**CAM4 Calmodulin-4 in Arabidopsis thaliana**

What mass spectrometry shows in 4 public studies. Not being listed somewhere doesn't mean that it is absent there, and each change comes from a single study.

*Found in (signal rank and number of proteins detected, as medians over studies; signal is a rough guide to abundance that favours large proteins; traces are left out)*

• seed [#980 of 1400 (1 study)]
• seedling [#2500 of 5100 (2 studies, 1500 to 3600)]

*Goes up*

• 48 h vs 26 h after imbibition [seeds of Arabidopsis thaliana Col-0]: 6.2-fold (n=3)

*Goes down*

• gnat7 knockout vs wild type [rosette leaves of 7-week-old Arabidopsis thaliana Col-0 plants grown in short days]: 1.8-fold (n=4)